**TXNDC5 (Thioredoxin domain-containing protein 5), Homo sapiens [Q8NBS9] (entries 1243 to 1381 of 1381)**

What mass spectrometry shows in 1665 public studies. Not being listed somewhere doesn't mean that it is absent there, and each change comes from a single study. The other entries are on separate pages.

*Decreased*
• human iPSC-derived NGN2-induced glial-free excitatory neurons (igNeurons) differentiated from iPSCs | 9 days of differentiation vs undifferentiated iPSCs | 1.9x (n=3)
• human iPSC-derived NGN2-induced glial-free excitatory neurons (igNeurons) differentiated from iPSCs | day 40 neurons vs undifferentiated iPSCs | 3.9x (n=3)
• human iPSC-derived cells carrying doxycycline-inducible NGN2, cultured feeder-free | day 7 of neuronal induction vs undifferentiated iPSCs | 2.2x (n=3)
• human iPSC-derived cells carrying doxycycline-inducible NGN2, cultured feeder-free | day 14 of neuronal induction vs undifferentiated iPSCs | 2.8x (n=3)
• human induced pluripotent stem cells 201B7 vs human dermal fibroblasts HDF1388 in culture | iPSC 201B7 vs parental dermal fibroblasts | 3.5x (n=3)
• human KOLF2.1J iPSCs differentiated into neurons in culture | day 3 of neuronal differentiation vs undifferentiated iPSCs | 1.5x (n=5)
• human KOLF2.1J iPSCs differentiated into neurons in culture | day 7 of neuronal differentiation vs undifferentiated iPSCs | 2.4x (n=5)
• human KOLF2.1J iPSCs differentiated into neurons in culture | day 10 of neuronal differentiation vs undifferentiated iPSCs | 2.9x (n=5)
• human KOLF2.1J iPSCs differentiated into neurons in culture | day 14 of neuronal differentiation vs undifferentiated iPSCs | 2.6x (n=5); this study has 2 more such comparisons
• human jejunal enteroids derived from adult stem cells | basal-out suspension culture vs Matrigel culture, both in differentiation medium for 6 days | 1.6x (n=4)
• human jejunal enteroids derived from adult stem cells | apical-out suspension culture vs Matrigel culture, both in differentiation medium for 6 days | 2.1x (n=4)
• adjacent non-tumour kidney tissue from patients with chromophobe renal cell carcinoma | chromophobe renal cell carcinoma tumour vs adjacent healthy kidney tissue | 1.8x (n=10)
• immortalized human KM155C25 skeletal muscle satellite cells | differentiation day 2 (48 h) vs proliferating myoblasts (day -1) | 1.3x (n=3)
• liver tissue of patients with metastatic colorectal cancer vs colon tissue of patients with metastatic colorectal cancer | liver metastasis vs normal adjacent colon mucosa | 2.9x (n=4)
• human LUHMES cells differentiated towards neurons in culture | day 15 of differentiation vs day 0, wild type | 2.9x (n=3)
• human MDA-MB-435 cells | CPYPP (10 µM, 24 h) vs untreated | 2.3x (n=2)
• WHO grade I meningioma tumour tissue from patients | formalin-fixed paraffin-embedded vs fresh frozen preservation | 1.7x (n=8)
• human MHH-ES-1 Ewing sarcoma cells with doxycycline-inducible EWSR1-FLI1 shRNA | doxycycline-induced EWSR1-FLI1 knockdown vs untreated | 1.7x (n=3)
• human MKL-1 Merkel cell carcinoma cells | TA shRNA knockdown vs wild type (10 days) | 2.2x (n=3)
• formalin-fixed paraffin-embedded pancreas tissue from people | pancreatoblastoma vs normal | 1.6x (n=9)
• formalin-fixed paraffin-embedded pancreas tissue from people | pancreatoblastoma vs acinar cell carcinoma | 1.5x (n=10)
• human RD-ES Ewing sarcoma cells with doxycycline-inducible EWSR1-FLI1 shRNA | doxycycline-induced EWSR1-FLI1 knockdown vs untreated | 2.2x (n=3)
• human ReNcell neural stem cells differentiated into neurons | day 8 vs day 0 of neuronal induction, 2D culture | 1.6x (n=2)
• human ReNcell neural stem cells differentiated into neurons | day 18 vs day 0 of neuronal induction, 2D culture | 1.6x (n=2)
• human ReNcell neural stem cells differentiated into neurons | day 8 vs day 0 of neuronal induction, 3D culture | 1.4x (n=2)
• human ReNcell neural stem cells differentiated into neurons | day 18 vs day 0 of neuronal induction, 3D culture | 1.6x (n=2)
• human RPE1 cells arrested in G1 with palbociclib | enlarged cells vs contact-inhibited cells, both in palbociclib for 6 days | 2.5x (n=3)
• human SH-SY5Y neuroblastoma cells | retinoic acid (7 days) vs vehicle | 1.7x (n=3)
• human SH-SY5Y neuroblastoma cells | differentiated vs undifferentiated, wild type | 1.9x (n=3)
• full-thickness skin biopsies from leg wounds of healthy older adults | 2 days after wounding vs 1 day after wounding | 1.3x (n=14)
• formalin-fixed paraffin-embedded soft tissue sarcoma tumours from patients | leiomyosarcoma vs undifferentiated pleomorphic sarcoma | 2.3x (n=10)
• intact dorsal forebrain-enriched telencephalic organoids grown from human H9 embryonic stem cells | day 90 vs day 60 | 1.3x (n=3)
• human thymus tissue | type B3 thymoma vs type A thymoma | 2.9x (n=5)
• human U1 promonocytic cells latently infected with HIV-1 | DON plus prostratin vs untreated | 1.3x (n=3)
• human U251 glioblastoma cells under continuous temozolomide treatment | temozolomide for 6 days vs untreated | 3.9x (n=5)
• human U251 glioblastoma cells under continuous temozolomide treatment | temozolomide for 10 days vs untreated | 1.5x (n=5)
• primary human umbilical vein endothelial cells (HUVEC) | 1 mM glyoxal (48 h) vs untreated | 1.5x (n=4)
• primary human umbilical vein endothelial cells (HUVEC) cultured in vitro | 1 mM glyoxal (48 h) vs untreated | 1.6x (n=4)

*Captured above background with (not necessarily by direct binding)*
• glutathione-Sepharose pull-downs from human 293T cell lysate | GST-Spike tail (1237-1273) pull-down vs GST alone | 14x (n=3)
• immunoprecipitates from human 59M ovarian cancer cells | anti-PP4C vs IgG, control shRNA | quantified only in ctrl PP4C IP (n=3)
• anti-HA pull-downs of ER-enriched post-mitochondrial fractions from human A549 cells | calnexin-HA pull-down vs untagged-cell pull-down, mock-infected | 13x (n=6)
• anti-p62 immunoprecipitates from human A549 cells vs IgG control immunoprecipitates from human A549 cells | p62 pull-down vs IgG control, untreated cells | 3.4x (n=4)
• anti-HA Lyso-IP from human ARPE19 cells | TMEM192-HA Lyso-IP of wild type cells vs cells without HA tag | 2.5x (n=4)
• GFP pull-downs from human cells | full-length MKLP2-GFP pull-down vs GFP alone | 3.4x (n=3)
• co-immunoprecipitates from transfected human cells | IL-12alpha co-IP vs empty vector, both UV-irradiated | 3.1x (n=3)
• lysosome immunoprecipitates (LysoIP, HA-tagged) from patient-derived glioblastoma stem-like cells vs FLAG-tag control immunoprecipitates from patient-derived glioblastoma stem-like cells | HA lysosome IP vs FLAG control IP, both DMSO-treated | 2.3x (n=4)
• immunoprecipitates from human HCT116 cells with the wild-type HUWE1 cysteine re-introduced at the endogenous locus | HUWE1 pull-down vs IgG control, HUWE1-WT cells | quantified only in WT HUWE1 IP (n=3)
• anti-Strep pull-downs from human HEK293 Flp-In T-REx cells inducibly expressing SH-tagged bait | SH-SZT2 pull-down (starved) vs SH-GFP pull-down | quantified only in SZT2 starved (n=6)
• pull-downs with recombinant K57A-Rlig1 from lysates of human HEK293 Rlig1-knockout cells vs pull-downs with beads alone from lysates of human HEK293 Rlig1-knockout cells | K57A-Rlig1 pull-down vs bead control, menadione-treated cells | 3x (n=3)
• acyl-biotin exchange streptavidin pull-downs from human HEK293 cells | hydroxylamine-treated (S-palmitoylated protein enrichment) vs no hydroxylamine control | 13x (n=4)
• anti-FLAG pull-downs from human HEK293T cells | FLAG-SCRIB pull-down vs control pull-down | quantified only in SCRIB bait (n=9)
• streptavidin pull-downs of biotinylated proteins from human HEK293T cells | N-terminal BirA-PAX3-FOXO1 proximity labelling vs BirA alone | quantified only in N-BirA PAX3-FOXO1 (n=4)
• streptavidin pull-downs of biotinylated proteins from human HEK293T cells | C-terminal BirA-PAX3-FOXO1 proximity labelling vs BirA alone | quantified only in C-BirA PAX3-FOXO1 (n=4)
• streptavidin pull-downs of biotinylated proteins from human HEK293T cells transiently expressing APEX2 fusion proteins | GPER1-APEX2 proximity labelling vs APEX2-NES control | 8.8x (n=3)
• streptavidin pull-downs of biotinylated proteins from human HEK293T cells transiently expressing APEX2 fusion proteins | GPER1-APEX2 with estradiol vs APEX2-NES control | 8.4x (n=3)
• anti-HA pull-downs from FBXO31-knockout human HEK293T cells expressing HA-FBXO31(ΔF-box, D334N) vs FBXO31-knockout human HEK293T cells without HA-tagged bait, anti-HA pull-downs | HA-FBXO31(ΔF-box, D334N) pull-down vs no-bait control, untreated cells | 25x (n=3)
• anti-Flag pull-downs from human HEK293T cells | Flag-p62 pull-down vs empty vector pull-down | 49x (n=3)
• human HEK293T cells expressing EMC3-mScarlet epitope-tag constructs | ER-tag anti-HA IP vs control-tag IP | 23x (n=3)
• anti-GFP pull-downs from human HEK293T cells transfected with GFP constructs | BBS4-GFP pull-down vs GFP alone | quantified only in BBS4 bait (n=4)
• anti-FLAG pull-downs from human HEK293T cells | NUDT5-3xFlag pull-down vs untagged control pull-down | 2.3x (n=3, technical repeats)
• streptavidin pull-downs of biotinylated proteins from human HEK293 T-REx cells expressing miniTurboID-V5 | PRICKLE2 miniTurboID vs miniTurboID alone | 3.9x (n=5)
• WEL028 probe streptavidin pull-downs from human HL-60 cells differentiated towards macrophages with PMA (16 nM, 48 h) | WEL028 (1 µM, 48 h) probe pull-down vs DMSO vehicle, FES S700C knock-in | quantified only in S700C WEL028 (n=3)
• RNA-binding protein pull-downs from human Jurkat T cells co-incubated with EVs from RBE cells | EV RNA-tagged pull-down vs control, 5 h co-incubation | 4.3x (n=3)
• anti-AATF immunoprecipitates from human KMS-27 multiple myeloma cells vs anti-IgG immunoprecipitates from human KMS-27 multiple myeloma cells | AATF pull-down vs normal IgG control | quantified only in AATF IP (n=4)
• streptavidin pull-downs from human MDA-MB-468 cells | LOX-BioID pull-down vs control pull-down | quantified only in LOX BioID (n=3)
• streptavidin pull-downs of biotinylated proteins from human MRC-5/hTERT lung fibroblasts expressing TurboID fusions | IFNAR1-TurboID vs Lyn11-GFP-TurboID, both with IFN-α2 for 20 min | quantified only in IFNAR1 20 min (n=3)
• streptavidin pull-downs of biotinylated proteins from human MRC-5/hTERT lung fibroblasts expressing TurboID fusions | IFNAR1-TurboID vs Lyn11-GFP-TurboID, both with IFN-α2 for 60 min | quantified only in IFNAR1 60 min (n=3)
• streptavidin pull-downs of newly synthesized extracellular matrix proteins from human NCI-H358 lung carcinoma cells grown in decellularized rat lung scaffolds | Ac4GalNAz-labelled pull-down vs vehicle (DMSO) pull-down | 3.5x (n=3)
• streptavidin pull-downs from human cells with doxycycline-induced NRAS Q61R expression after 14 days of senescence induction | 673A-MA probe pull-down vs DMSO no-probe control | 6.6x (n=4)
• streptavidin pull-downs from human RAMOS cells labelled in cells with an alkyne probe | probe 12 pull-down vs DMSO | 4.3x (n=3)
• BioID proximity-labelled proteins from human T-REx HEK293 cells | Env BioID vs negative control | 6.6x (n=4)
• BioID proximity-labelled proteins from human T-REx HEK293 cells | NS2A BioID vs negative control | 6.2x (n=3)
• BioID proximity-labelled proteins from human T-REx HEK293 cells | NS2B BioID vs negative control | 5.7x (n=4)
• BioID proximity-labelled proteins from human T-REx HEK293 cells | NS4A BioID vs negative control | 6x (n=4)
• BioID proximity-labelled proteins from human T-REx HEK293 cells | NS4B BioID vs negative control | 11x (n=4)
• anti-GFP pull-downs from human U2OS cells | GFP-VPS4a pull-down vs GFP control pull-down | 3x (n=3)
• streptavidin pull-downs from human U87MG glioma cells | surface-biotinylated capture vs control capture, normoxia | 3.9x (n=3)
• streptavidin pull-downs from human embryonic stem cell-derived ventricular cardiomyocytes | ZNF436-TurboID pull-down vs GFP control pull-down, both with biotin | quantified only in ZNF436 bait (n=2)

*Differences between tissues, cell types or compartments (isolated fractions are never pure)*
• Homo sapiens | embryonal carcinoma cells vs foreskin fibroblasts | 4.3x lower (n=3)
• guanidine-HCl extracts of thoracic aortic aneurysm tissue from patients | anion exchange early peak vs protein extract | 9.4x higher (n=3)
• guanidine-HCl extracts of thoracic aortic aneurysm tissue from patients | anion exchange late peak vs early peak | 8.3x lower (n=3)
• guanidine-HCl extracts of thoracic aortic aneurysm tissue from patients | heparin cation exchange peak vs protein extract | 5.4x lower (n=4)
• Homo sapiens ascites | EV-rich SEC fraction vs bulk protein SEC fraction | 7.9x higher (n=12)
• Homo sapiens | blood outgrowth endothelial cells vs umbilical vein endothelial cells, both untreated | 1.6x higher (n=3)
• extracellular vesicles isolated by density gradient from postmortem brain tissue of individuals with Alzheimer's disease | density fraction 4 (endo-lysosomal-enriched EVs) vs fraction 1 (plasma membrane-enriched EVs) | 1.9x higher (n=8)
• Homo sapiens culture medium | CAF secretome vs colorectal cancer cell secretome | 1.5x higher (n=9)
• Homo sapiens | cancer-associated fibroblasts vs cancer cell lines | 2.8x higher (n=3)
• Homo sapiens CD4+ T cells | membrane/organelle fraction vs cytosol, resting cells | 3x higher (n=3)
• Homo sapiens | CD8+ T cells vs B cells | 5.9x lower (n=4)
• cortical brain tissue of healthy adult humans | isolated cerebral vessels vs bulk cortical tissue | 3.4x higher (n=4)
• Homo sapiens cultured cells | nucleus vs cytoplasm in mock-infected cells | 8.4x lower (n=4)
• Homo sapiens | cultured fibroblasts vs cultured keratinocytes | 3.5x higher (n=5)
• conditioned medium of human DiFi colorectal cancer cells | exomeres vs extracellular vesicle pellet, 2D culture | 3.4x higher (n=3)
• conditioned medium of human DiFi colorectal cancer cells | supermeres vs extracellular vesicle pellet, 2D culture | 5.8x higher (n=3)
• conditioned medium of human DiFi colorectal cancer cells | supermeres vs extracellular vesicle pellet, 3D culture | 2.1x higher (n=3)
• Homo sapiens | embryonic stem cells vs foreskin fibroblasts | 4.2x lower (n=3)
• laser-microdissected epithelial cells from human fallopian tube lesions and high-grade serous carcinoma | FOXJ1-positive vs FOXJ1-negative epithelium | 1.7x lower (n=25)
• Homo sapiens | fibroblasts vs embryonic stem cells | 3x higher (n=3)
• laser-capture microdissected formalin-fixed lung tissue from humans | fibroblastic foci vs IPF alveoli | 2.1x higher (n=12)
• Homo sapiens | fibroblasts vs iPSCs | 2.3x higher (n=3)
• Homo sapiens | foreskin fibroblasts vs H9 embryonic stem cells | 1.7x higher (n=3)
• Homo sapiens | foreskin fibroblasts vs HS980 embryonic stem cells | 1.8x higher (n=3)
• Homo sapiens foreskin fibroblasts | nuclear vs cytoplasmic fraction, mock-infected | 12x lower (n=3)
• Homo sapiens | tumor cell regions vs cancer-associated fibroblast regions | 2.8x lower (n=3)
• Homo sapiens HBMEC/ciB cells | plasma membrane vs crude membrane in HBMEC/ciB cells | 1.6x lower (n=3)
• Homo sapiens plasma membrane | HBMEC/ciB vs hCMEC/D3 plasma membrane | 5.3x higher (n=3)
• Homo sapiens hCMEC/D3 cells | plasma membrane vs crude membrane in hCMEC/D3 cells | 1.8x lower (n=3)
• Homo sapiens | immortalized HCMEC/D3 cells vs primary HBMVEC | 6.5x lower (n=3)
• Homo sapiens HEK293F cells | nuclear fraction vs cytoplasmic fraction | 4.9x lower (n=4)
• human HEK293T cells expressing cleavable epitope-tagged REEP5 | microsomes vs cell lysate | 2.5x higher (n=3)
• human HEK293T cells expressing cleavable epitope-tagged SEC61b | microsomes vs cell lysate | 2.2x higher (n=3)
• Homo sapiens | HepG2 cells vs PH5CH hepatocytes | 2.9x higher (n=3)
• Homo sapiens | HT-29 cells vs iPSCs | 1.3x higher (n=3)
• Homo sapiens | Huh-7 Lunet hepatoma cells vs HEK293 cells | 1.9x higher (n=4)
• Homo sapiens | HUVECs vs iPSCs | 5.2x higher (n=3)
• Homo sapiens iPSC-derived cortical neurons | neurites vs somata, wild-type ZNF804A | 1.8x lower (n=5)
• extracellular vesicles from conditioned medium of human Jurkat cells | 100,000 g pellet vs 10,000 g pellet | 2.2x lower (n=3)
• Homo sapiens | KURAMOCHI vs OVSAHO cells | 1.9x higher (n=6)
• Homo sapiens | KURAMOCHI vs NIHOVCAR3 cells | 3x higher (n=6)
• Homo sapiens | low-density vs normal-density neutrophils, both after surgery | 2.9x higher (n=4)
• Homo sapiens | MCF-7 vs HEK293 cells | 1.7x higher (n=3)
• extracellular vesicles from human MDA-MB-231 breast cancer cells | MoVes vs small EVs | 38x higher (n=3)
• Homo sapiens | monocytes vs CD8+ T cells | 7.2x higher (n=4)
• human neural stem cells | nucleus vs whole cell input | 2.7x lower (n=4)
• human neural stem cells | nucleus vs cytosol | 2.8x lower (n=4)
• Homo sapiens | hSYN1::dTomato+ neurons vs SOX2::EGFP+ progenitors at day 40 | 1.9x lower (n=3)
• Homo sapiens | hSYN1::dTomato+ neurons vs SOX2::EGFP+ progenitors at day 60 | 1.5x lower (n=3)
• Homo sapiens | stroma vs tumor epithelium | 2.1x higher (n=15)
• Homo sapiens | regulatory T cells vs conventional CD4+ T cells | 1.8x higher (n=3)
• Homo sapiens | RKO cells vs iPSCs | 2.4x higher (n=3)
• human SW480 colorectal cancer cells | small membrane-bound remnants vs cell lysate | 1.8x lower (n=3)
• human SW620 colorectal cancer cells | large extracellular vesicles vs cell lysate | 3.1x lower (n=3)
• human SW620 colorectal cancer cells | small membrane-bound remnants vs cell lysate | 1.9x lower (n=3)
• Homo sapiens trophectoderm stem cells | extracellular vesicles vs whole cell lysate | 2.1x lower (n=6)

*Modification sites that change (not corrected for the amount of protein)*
• K118 acetylation (Q8NBS9): human HAP1 cells | HDAC3 knockout with catalytically inactive HDAC3 vs wild type | 1.8x higher (n=3)
• K140 acetylation (Q8NBS9): human HAP1 cells | HDAC3 knockout with catalytically inactive HDAC3 vs wild type | 2x higher (n=3)
• K150 acetylation (Q8NBS9): human HAP1 cells | HDAC3 knockout with catalytically inactive HDAC3 vs wild type | 1.7x higher (n=3)
• K365 acetylation (Q8NBS9): human HAP1 cells | HDAC3 knockout with catalytically inactive HDAC3 vs wild type | 1.3x higher (n=3)
• K390 acetylation (Q8NBS9): human HAP1 cells | HDAC3 knockout with catalytically inactive HDAC3 vs wild type | 1.6x higher (n=3)